# Proteome of human GNS166 glioblastoma stem cells treated with 5 µM FRB44 versus untreated [1-179 of 1793]

Patient-derived GNS166 glioblastoma neural stem cells, grown adherently in serum-free medium with EGF and FGF2, were treated with 5 µM FRB44 or left untreated. FRB44 is an indole-based hybrid of Contilisant (an inhibitor of monoamine oxidases and cholinesterases that also targets histamine H3 and sigma-1 receptors) and the HDAC6 inhibitor Tubastatin A, and it also inhibits HDAC1. The compound is cytotoxic to glioma stem cells and slows their proliferation.

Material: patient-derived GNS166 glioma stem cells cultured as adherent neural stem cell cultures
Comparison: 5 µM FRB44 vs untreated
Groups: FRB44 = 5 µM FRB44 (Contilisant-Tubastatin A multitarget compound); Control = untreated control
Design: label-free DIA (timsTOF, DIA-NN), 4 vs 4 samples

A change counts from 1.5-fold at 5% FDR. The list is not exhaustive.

Of 7048 proteins tested, 895 were higher and 898 lower in “FRB44” than in “Control”.

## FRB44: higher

| gene | name | factor | replicates agreeing | q |
| --- | --- | --- | --- | --- |
| HSPA2 | Heat shock-related 70 kDa protein 2 | 16× | 4/4 | 2e-07 |
| MANBAL | Protein MANBAL | 9.2× | 4/4 | 0.01 |
| SERPINI1 | Neuroserpin | 9× | 4/4 | 5e-07 |
| TGM2 | Protein-glutamine gamma-glutamyltransferase 2 | 8.8× | 4/4 | 8e-07 |
| PAIP2 | Polyadenylate-binding protein-interacting protein 2 | 7.9× | 4/4 | 0.003 |
| ABCG2 | Broad substrate specificity ATP-binding cassette transporter ABCG2 | 7× | 4/4 | 5e-05 |
| CA3 | Carbonic anhydrase 3 | 6.8× | 4/4 | 2e-05 |
| NGFR | Tumor necrosis factor receptor superfamily member 16 | 6.5× | 4/4 | 8e-06 |
| CPM | Carboxypeptidase M | 6.4× | 4/4 | 3e-06 |
| PTMA | Prothymosin alpha | 5.4× | 4/4 | 0.003 |
| MAP2 | Microtubule-associated protein 2 | 5.2× | 4/4 | 0.0009 |
| H1-0 | Histone H1.0 | 5× | 4/4 | 3e-06 |
| SLC16A3 | Monocarboxylate transporter 4 | 5× | 4/4 | 8e-07 |
| TUBA1A | Tubulin alpha-1A chain | 4.9× | 4/4 | 0.008 |
| PHYHIPL | Phytanoyl-CoA hydroxylase-interacting protein-like | 4.7× | 4/4 | 2e-06 |
| BCHE | Cholinesterase | 4.6× | 4/4 | 2e-05 |
| RAB6B | Ras-related protein Rab-6B | 4.5× | 4/4 | 9e-05 |
| CDKN1A | Cyclin-dependent kinase inhibitor 1 | 4.5× | 4/4 | 3e-06 |
| ASMTL | Probable bifunctional dTTP/UTP pyrophosphatase/methyltransferase protein | 4.4× | 4/4 | 1e-05 |
| MAPT | Microtubule-associated protein tau | 4.4× | 4/4 | 0.004 |
| REEP6 | Receptor expression-enhancing protein 6 | 4.2× | 4/4 | 0.0001 |
| LDOC1 | Protein LDOC1 | 4.1× | 4/4 | 0.0001 |
| PTMS | Parathymosin | 4× | 4/4 | 0.008 |
| CLDN10 | Claudin-10 | 3.9× | 4/4 | 0.0006 |
| PLA2G4A | Cytosolic phospholipase A2 | 3.9× | 4/4 | 2e-06 |
| FBXO2 | F-box only protein 2 | 3.9× | 4/4 | 0.01 |
| LMCD1 | LIM and cysteine-rich domains protein 1 | 3.8× | 4/4 | 2e-06 |
| RAB3A | Ras-related protein Rab-3A | 3.8× | 4/4 | 4e-05 |
| CRABP2 | Cellular retinoic acid-binding protein 2 | 3.8× | 4/4 | 0.0006 |
| DIRAS2 | GTP-binding protein Di-Ras2 | 3.7× | 4/4 | 0.0001 |
| GDAP1 | Ganglioside-induced differentiation-associated protein 1 | 3.6× | 4/4 | 2e-05 |
| CA2 | Carbonic anhydrase 2 | 3.6× | 4/4 | 0.0002 |
| RAB3B | Ras-related protein Rab-3B | 3.5× | 4/4 | 3e-05 |
| SLC7A5 | Large neutral amino acids transporter small subunit 1 | 3.5× | 4/4 | 9e-05 |
| GNAI1 | Guanine nucleotide-binding protein G(i) subunit alpha-1 | 3.5× | 4/4 | 0.0003 |
| GLRX | Glutaredoxin-1 | 3.4× | 4/4 | 2e-05 |
| RPS28 | Small ribosomal subunit protein eS28 | 3.4× | 4/4 | 0.001 |
| RBM47 | RNA-binding protein 47 | 3.4× | 4/4 | 6e-05 |
| PLCD1 | 1-phosphatidylinositol 4,5-bisphosphate phosphodiesterase delta-1 | 3.3× | 4/4 | 1e-06 |
| LLGL2 | LLGL scribble cell polarity complex component 2 | 3.3× | 4/4 | 0.0003 |
| CORO1A | Coronin-1A | 3.3× | 4/4 | 6e-05 |
| THEMIS2 | Protein THEMIS2 | 3.2× | 4/4 | 4e-05 |
| RCN3 | Reticulocalbin-3 | 3.2× | 4/4 | 0.0002 |
| PEG10 | Retrotransposon-derived protein PEG10 | 3.2× | 4/4 | 3e-06 |
| GPRIN1 | G protein-regulated inducer of neurite outgrowth 1 | 3.2× | 4/4 | 0.0002 |
| BCORL1 | BCL-6 corepressor-like protein 1 | 3.2× | 4/4 | 0.0004 |
| CKMT1A | Creatine kinase U-type, mitochondrial | 3.1× | 4/4 | 0.009 |
| SH3BGRL2 | SH3 domain-binding glutamic acid-rich-like protein 2 | 3.1× | 4/4 | 0.0006 |
| MAP2K6 | Dual specificity mitogen-activated protein kinase kinase 6 | 3.1× | 4/4 | 0.001 |
| ARG2 | Arginase-2, mitochondrial | 3.1× | 4/4 | 0.0002 |
| SLC2A3 | Solute carrier family 2, facilitated glucose transporter member 3 | 3.1× | 4/4 | 8e-06 |
| TIFA | TRAF-interacting protein with FHA domain-containing protein A | 3.1× | 4/4 | 8e-05 |
| ARL4A | ADP-ribosylation factor-like protein 4A | 3.1× | 4/4 | 0.001 |
| GNG4 | Guanine nucleotide-binding protein G(I)/G(S)/G(O) subunit gamma-4 | 3.1× | 4/4 | 0.001 |
| PAG1 | Phosphoprotein associated with glycosphingolipid-enriched microdomains 1 | 3× | 4/4 | 0.0006 |
| TGOLN2 | Trans-Golgi network integral membrane protein 2 | 3× | 4/4 | 0.002 |
| LIPA | Lysosomal acid lipase/cholesteryl ester hydrolase | 3× | 4/4 | 4e-05 |
| CALM1/CALM2/CALM3 | Calmodulin-1 | 3× | 4/4 | 0.01 |
| PCDH19 | Protocadherin-19 | 3× | 4/4 | 0.0003 |

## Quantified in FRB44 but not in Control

| symbol | protein | replicates detected |
| --- | --- | --- |
| SYP | Synaptophysin | 4/4 |
| BASP1 | Brain acid soluble protein 1 | 4/4 |
| PHOSPHO1 | Phosphoethanolamine/phosphocholine phosphatase | 4/4 |
| AKR1C3 | Aldo-keto reductase family 1 member C3 | 4/4 |
| HPCAL4 | Hippocalcin-like protein 4 | 4/4 |
| GNAO1 | Guanine nucleotide-binding protein G(o) subunit alpha | 4/4 |
| MAGEC1 | Melanoma-associated antigen C1 | 4/4 |
| ATP6V1C2 | V-type proton ATPase subunit C 2 | 4/4 |
| PALM3 | Paralemmin-3 | 4/4 |
| INA | Alpha-internexin | 4/4 |
| CLCN4 | H(+)/Cl(-) exchange transporter 4 | 4/4 |
| SEZ6L2 | Seizure 6-like protein 2 | 4/4 |
| CDR2L | Cerebellar degeneration-related protein 2-like | 4/4 |
| LANCL3 | LanC-like protein 3 | 4/4 |
| CYP2S1 | Cytochrome P450 2S1 | 4/4 |
| KCNAB2 | Voltage-gated potassium channel subunit beta-2 | 4/4 |
| PTK2B | Protein-tyrosine kinase 2-beta | 4/4 |
| CRABP1 | Cellular retinoic acid-binding protein 1 | 4/4 |
| ALPL | Alkaline phosphatase, tissue-nonspecific isozyme | 4/4 |
| L1RE1 | LINE-1 retrotransposable element ORF1 protein | 4/4 |
| SLC2A4 | Solute carrier family 2, facilitated glucose transporter member 4 | 4/4 |
| DHRS2 | Dehydrogenase/reductase SDR family member 2, mitochondrial | 4/4 |
| CRLF1 | Cytokine receptor-like factor 1 | 4/4 |
| CAMSAP3 | Calmodulin-regulated spectrin-associated protein 3 | 4/4 |
| CYRIA | CYFIP-related Rac1 interactor A | 4/4 |
| CAMKV | CaM kinase-like vesicle-associated protein | 4/4 |
| PCDH1 | Protocadherin-1 | 4/4 |
| CMIP | C-Maf-inducing protein | 4/4 |
| DMRT1 | Doublesex- and mab-3-related transcription factor 1 | 4/4 |
| AIF1L | Allograft inflammatory factor 1-like | 4/4 |
| SHQ1 | Protein SHQ1 homolog | 4/4 |
| C1QL1 | C1q-related factor | 4/4 |
| PRKCG | Protein kinase C gamma type | 4/4 |
| FLRT3 | Leucine-rich repeat transmembrane protein FLRT3 | 4/4 |
| NPTX2 | Neuronal pentraxin-2 | 4/4 |
| DISP2 | Protein dispatched homolog 2 | 4/4 |
| ATP1A3 | Sodium/potassium-transporting ATPase subunit alpha-3 | 4/4 |
| CHCHD7 | Coiled-coil-helix-coiled-coil-helix domain-containing protein 7 | 4/4 |
| PLEK2 | Pleckstrin-2 | 4/4 |
| YBX2 | Y-box-binding protein 2 | 4/4 |
| KLC3 | Kinesin light chain 3 | 4/4 |
| GNG8 | Guanine nucleotide-binding protein G(I)/G(S)/G(O) subunit gamma-8 | 4/4 |
| LSR | Lipolysis-stimulated lipoprotein receptor | 4/4 |
| TRIM9 | E3 ubiquitin-protein ligase TRIM9 | 4/4 |
| HLA-F | HLA class I histocompatibility antigen, alpha chain F | 4/4 |
| TJP3 | Tight junction protein ZO-3 | 4/4 |

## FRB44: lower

| gene | description | factor | replicates agreeing | q |
| --- | --- | --- | --- | --- |
| AURKA | Aurora kinase A | 7.1× | 3/3 | 3e-05 |
| PCLAF | PCNA-associated factor | 6.9× | 3/3 | 0.0004 |
| UBE2C | Ubiquitin-conjugating enzyme E2 C | 6.3× | 2/2 | 0.0003 |
| CDC20 | Cell division cycle protein 20 homolog | 6.2× | 3/3 | 0.0005 |
| PBK | Lymphokine-activated killer T-cell-originated protein kinase | 6× | 4/4 | 5e-07 |
| GTSE1 | G2 and S phase-expressed protein 1 | 5.3× | 4/4 | 0.0002 |
| MBD3 | Methyl-CpG-binding domain protein 3 | 5.2× | 4/4 | 2e-06 |
| KIF20B | Kinesin-like protein KIF20B | 5.2× | 3/3 | 0.0005 |
| RRM2 | Ribonucleoside-diphosphate reductase subunit M2 | 5.1× | 4/4 | 3e-06 |
| LRRC41 | Leucine-rich repeat-containing protein 41 | 4.9× | 4/4 | 3e-06 |
| TPX2 | Targeting protein for Xklp2 | 4.9× | 4/4 | 2e-06 |
| AXL | Tyrosine-protein kinase receptor UFO | 4.8× | 4/4 | 2e-06 |
| TFEB | Transcription factor EB | 4.8× | 3/3 | 0.001 |
| TNFRSF12A | Tumor necrosis factor receptor superfamily member 12A | 4.8× | 4/4 | 0.0005 |
| KCNN4 | Intermediate conductance calcium-activated potassium channel protein 4 | 4.8× | 3/3 | 3e-05 |
| MASTL | Serine/threonine-protein kinase greatwall | 4.7× | 2/2 | 0.0004 |
| GMEB1 | Glucocorticoid modulatory element-binding protein 1 | 4.7× | 2/2 | 0.001 |
| TEAD3 | Transcriptional enhancer factor TEF-5 | 4.7× | 4/4 | 3e-05 |
| CDCA8 | Borealin | 4.6× | 4/4 | 1e-05 |
| IVNS1ABP | Influenza virus NS1A-binding protein | 4.6× | 4/4 | 1e-06 |
| MFAP5 | Microfibrillar-associated protein 5 | 4.5× | 4/4 | 0.0006 |
| ESPL1 | Separin | 4.5× | 3/3 | 0.0002 |
| PLK1 | Serine/threonine-protein kinase PLK1 | 4.4× | 4/4 | 0.0003 |
| INCENP | Inner centromere protein | 4.3× | 4/4 | 1e-05 |
| PRC1 | Protein regulator of cytokinesis 1 | 4.3× | 4/4 | 3e-05 |
| RACGAP1 | Rac GTPase-activating protein 1 | 4.2× | 4/4 | 1e-05 |
| HDAC7 | Histone deacetylase 7 | 4.2× | 2/2 | 0.01 |
| AURKB | Aurora kinase B | 4.1× | 4/4 | 6e-05 |
| NUSAP1 | Nucleolar and spindle-associated protein 1 | 4.1× | 4/4 | 3e-05 |
| TGFB1I1 | Transforming growth factor beta-1-induced transcript 1 protein | 4.1× | 2/2 | 0.01 |
| KIFC1 | Kinesin-like protein KIFC1 | 4× | 4/4 | 8e-07 |
| COL6A1 | Collagen alpha-1(VI) chain | 3.9× | 4/4 | 1e-06 |
| KIF22 | Kinesin-like protein KIF22 | 3.9× | 4/4 | 3e-06 |
| CDCA5 | Sororin | 3.8× | 4/4 | 5e-05 |
| KIF20A | Kinesin-like protein KIF20A | 3.7× | 4/4 | 3e-05 |
| COL5A2 | Collagen alpha-2(V) chain | 3.7× | 4/4 | 4e-05 |
| GALNT5 | Polypeptide N-acetylgalactosaminyltransferase 5 | 3.7× | 4/4 | 3e-05 |
| BUB1 | Mitotic checkpoint serine/threonine-protein kinase BUB1 | 3.7× | 2/2 | 0.001 |
| DLGAP5 | Disks large-associated protein 5 | 3.6× | 4/4 | 4e-05 |
| CDK1 | Cyclin-dependent kinase 1 | 3.6× | 4/4 | 1e-06 |
| KANSL2 | KAT8 regulatory NSL complex subunit 2 | 3.6× | 3/3 | 0.0007 |
| CKAP2 | Cytoskeleton-associated protein 2 | 3.6× | 4/4 | 0.0002 |
| NTRK3 | NT-3 growth factor receptor | 3.5× | 4/4 | 7e-05 |
| HOXB3 | Homeobox protein Hox-B3 | 3.5× | 4/4 | 4e-05 |
| SH3BP2 | SH3 domain-binding protein 2 | 3.4× | 4/4 | 0.008 |
| CDC45 | Cell division control protein 45 homolog | 3.4× | 2/2 | 0.0004 |
| ANLN | Anillin | 3.4× | 4/4 | 1e-05 |
| SKA3 | Spindle and kinetochore-associated protein 3 | 3.3× | 3/3 | 0.0004 |
| ECT2 | Protein ECT2 | 3.3× | 4/4 | 0.0003 |
| TP53 | Cellular tumor antigen p53 | 3.2× | 4/4 | 2e-05 |
| GLT8D1 | Glycosyltransferase 8 domain-containing protein 1 | 3.2× | 4/4 | 0.0002 |
| AJUBA | LIM domain-containing protein ajuba | 3.2× | 4/4 | 8e-05 |
| IQGAP3 | Ras GTPase-activating-like protein IQGAP3 | 3.2× | 4/4 | 3e-06 |
| MCM8 | DNA helicase MCM8 | 3.2× | 2/2 | 0.007 |
| PRXL2C | Peroxiredoxin-like 2C | 3.2× | 4/4 | 0.0001 |
| JADE2 | E3 ubiquitin-protein ligase Jade-2 | 3.2× | 2/2 | 0.001 |
| SYDE1 | Rho GTPase-activating protein SYDE1 | 3.2× | 4/4 | 0.0006 |
| BRCA1 | Breast cancer type 1 susceptibility protein | 3.1× | 2/2 | 0.005 |
| KIF2C | Kinesin-like protein KIF2C | 3.1× | 4/4 | 4e-06 |

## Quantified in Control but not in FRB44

| symbol | protein | replicates detected |
| --- | --- | --- |
| FBXO5 | F-box only protein 5 | 4/4 |
| KNL1 | Outer kinetochore KNL1 complex subunit KNL1 | 4/4 |
| IL7R | Interleukin-7 receptor subunit alpha | 4/4 |
| NEIL3 | Endonuclease 8-like 3 | 4/4 |
| ZNF362 | Zinc finger protein 362 | 4/4 |
| RAD51AP1 | RAD51-associated protein 1 | 4/4 |
| SKP2 | S-phase kinase-associated protein 2 | 4/4 |
| MCM10 | Protein MCM10 homolog | 4/4 |
| NDST1 | Bifunctional heparan sulfate N-deacetylase/N-sulfotransferase 1 | 4/4 |
| HJURP | Holliday junction recognition protein | 4/4 |
| CHST6 | Carbohydrate sulfotransferase 6 | 4/4 |
| STIL | SCL-interrupting locus protein | 4/4 |
| POLE2 | DNA polymerase epsilon subunit 2 | 4/4 |
| DONSON | Protein downstream neighbor of Son | 4/4 |
| RHOJ | Rho-related GTP-binding protein RhoJ | 4/4 |

Mitotic regulators including AURKA, AURKB, PLK1, CDC20, TPX2 and UBE2C drop four- to sevenfold while p21 (CDKN1A) rises about 4.5-fold, consistent with cell-cycle arrest; some of the loss of proliferation proteins may reflect fewer dividing cells rather than lower expression per cell. Neuronal proteins such as MAP2, tau (MAPT), Rab3A, synaptophysin and alpha-internexin increase or appear only after treatment, and butyrylcholinesterase (BCHE), one of the compound's intended targets, rises about 4.6-fold.